# MXAN_5858 (Probable cation:acetate symporter ActP), Myxococcus xanthus

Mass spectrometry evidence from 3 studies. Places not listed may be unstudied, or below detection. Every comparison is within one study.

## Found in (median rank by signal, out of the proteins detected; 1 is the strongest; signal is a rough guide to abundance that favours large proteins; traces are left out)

cultured cells	rank 1200 of 4300 (3 studies, 650 to 1300)

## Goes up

exponentially growing suspension cultures of Myxococcus xanthus DK1622 in CTT medium; mitomycin C (5 h) vs untreated: 1.6-fold (n=4)
exponentially growing suspension cultures of Myxococcus xanthus DK1622 in CTT medium; ddiA deletion vs wild type, both treated with mitomycin C for 5 h: 1.5-fold (n=4)